Aedes aegypti 23687841 – Nucleolar protein 56 [J9EAN1]

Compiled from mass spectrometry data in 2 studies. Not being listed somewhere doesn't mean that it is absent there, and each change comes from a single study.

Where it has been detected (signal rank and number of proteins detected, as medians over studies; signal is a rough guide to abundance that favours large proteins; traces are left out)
midgut  no. 400 of 2900 (1 study)
Aag-2 cells (Aedes aegypti with Chikungunya virus)  no. 400 of 1300 (1 study)
Aag-2 cells  no. 520 of 1400 (1 study)